**Ptpn23 Tyrosine-protein phosphatase non-receptor type 23 in Rattus norvegicus**

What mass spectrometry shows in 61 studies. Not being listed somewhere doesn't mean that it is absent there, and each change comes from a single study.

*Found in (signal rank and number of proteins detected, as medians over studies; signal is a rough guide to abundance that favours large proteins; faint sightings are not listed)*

* neurointermediate lobe of pituitary: no. 820 of 7400 (2 studies, 730 to 920)
* lateral septum: no. 600 of 3800 (1 study)
* Sertoli cells: no. 880 of 4400 (1 study)
* NR8383 macrophages: no. 520 of 1300 (1 study)
* spermatocytes: no. 1100 of 4300 (1 study)
* spermatids: no. 1200 of 4200 (1 study)
* heart primordium: no. 1600 of 7200 (1 study)
* cerebral cortex: no. 1200 of 3900 (1 study)
* primitive heart tube: no. 1600 of 7100 (1 study)
* spinal cord: no. 1700 of 6200 (3 studies, 320 to 3100)
* PC12 cells: no. 1300 of 3600 (3 studies, 600 to 1900)
* INS-1E cells: no. 2300 of 10000 (1 study)
* medial prefrontal cortex: no. 1600 of 4500 (1 study)
* cardiomyocytes: no. 1500 of 4000 (3 studies, 1000 to 2700)
* cortical neurons: no. 1600 of 4700 (1 study)
* frontal cortex: no. 1800 of 5800 (2 studies, 1600 to 2000)
* cardiac fibroblasts: no. 1300 of 2800 (1 study)
* C6 cells: no. 900 of 1300 (1 study)
* oligodendrocyte precursor cells: no. 1500 of 3400 (1 study)
* nucleus accumbens: no. 2100 of 5900 (2 studies, 1800 to 2300)
* NR8383 cells: no. 1700 of 3700 (2 studies, 890 to 2400)
* cerebellum molecular layer: no. 2000 of 5100 (1 study)
* hippocampus: no. 2000 of 4600 (8 studies, middle half 1400 to 2400)
* medial amygdala: no. 2000 of 4500 (1 study)
* trigeminal ganglion: no. 2100 of 4800 (1 study)
* cultured neuronal cells: no. 2400 of 6300 (1 study)
* cerebellar white matter: no. 2200 of 4900 (1 study)
* spleen: no. 1600 of 2600 (1 study)
* kidney: no. 2500 of 6200 (4 studies, 1500 to 3100)
* astrocytes: no. 1900 of 3700 (1 study)
* left atrium: no. 2400 of 5600 (1 study)
* RCS cells: no. 2000 of 3400 (1 study)
* INS-1 832/13 cells: no. 1900 of 3200 (1 study)
* prostate: no. 2100 of 3900 (1 study)
* neocortex: no. 2000 of 3300 (1 study)
* INS-1 cells: no. 2500 of 5000 (1 study)
* right atrium: no. 2700 of 5700 (1 study)
* left ventricle: no. 2700 of 5400 (1 study)
* liver: no. 2400 of 4100 (5 studies, 1600 to 2600)
* testis: no. 2400 of 4200 (2 studies, 1600 to 3300)
* brain: no. 2300 of 3500 (5 studies, 1500 to 3200)
* glomerulus: no. 3100 of 6200 (1 study)
* heart: no. 3100 of 6400 (3 studies, 1900 to 3700)
* lung: no. 2900 of 5100 (3 studies, 1400 to 3000)
* right ventricle: no. 3000 of 5300 (1 study)
* kidney tubules: no. 3400 of 5900 (1 study)
* submandibular gland: no. 3100 of 4700 (1 study)
* bone marrow mesenchymal stromal cells: no. 4000 of 7300 (1 study)

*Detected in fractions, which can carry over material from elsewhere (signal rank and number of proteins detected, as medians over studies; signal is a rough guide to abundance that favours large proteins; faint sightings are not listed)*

* cultured neurons, membranes: no. 600 of 2300 (1 study)
* brain, synaptic vesicles: no. 870 of 3200 (1 study)
* INS-1E cells, cytoplasm: no. 1300 of 6800 (1 study)
* frontal cortex, synaptosomes: no. 1700 of 6700 (1 study)

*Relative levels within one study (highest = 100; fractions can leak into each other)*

* fractions of INS-1E cells: cytoplasm 100, whole 43, nucleus 6, membranes 5

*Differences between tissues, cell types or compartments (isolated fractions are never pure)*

* Rattus norvegicus INS-1E cells | cytoplasm vs total lysate | 1.8× higher (n=3)
* Rattus norvegicus INS-1E cells | membrane fraction vs total lysate | 10× lower (n=3)
* Rattus norvegicus INS-1E cells | nucleus vs total lysate | 7.4× lower (n=3)

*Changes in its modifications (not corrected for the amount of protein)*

* S989 phosphorylation (O88902): differentiated rat L6 myotubes | hyperosmotic stress vs untreated | 5.1× higher (n=3)